## psma6b – Proteasome subunit alpha type, Danio rerio [Q6DGY8]

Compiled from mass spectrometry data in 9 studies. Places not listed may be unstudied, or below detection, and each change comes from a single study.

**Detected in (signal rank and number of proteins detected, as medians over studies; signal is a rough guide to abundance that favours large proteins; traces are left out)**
* embryo; #350 of 2700 (2 studies)
* sperm; #560 of 4700 (1 study)
* ventricle; #600 of 5000 (1 study)
* atrium; #700 of 5300 (1 study)
* eye; #1000 of 2700 (1 study)
* PAC2 cells; #1600 of 6400 (1 study)
* larval trunk; #3200 of 5700 (1 study)
* liver; #3200 of 5200 (1 study)

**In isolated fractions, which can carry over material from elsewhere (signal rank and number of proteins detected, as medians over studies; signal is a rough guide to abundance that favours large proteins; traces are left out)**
* lens, nucleus; #210 of 1500 (1 study)
* lens, cortex; #250 of 1600 (1 study)